# GFA_1, Glutamine--fructose-6-phosphate aminotransferase [isomerizing], Thalassiosira pseudonana

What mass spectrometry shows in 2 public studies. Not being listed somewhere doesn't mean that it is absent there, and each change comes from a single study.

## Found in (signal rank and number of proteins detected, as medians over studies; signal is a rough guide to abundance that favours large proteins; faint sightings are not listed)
cultured cells; no. 2000 of 5300 (2 studies, 1800 to 2200)

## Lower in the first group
high pCO2 low pH vs low pCO2 low pH — Thalassiosira pseudonana CCMP1335 cell cultures grown in pH-stat — 1.6x (n=4)
high pCO2 low pH vs low pCO2 high pH — Thalassiosira pseudonana CCMP1335 cell cultures grown in pH-stat — 1.6x (n=4)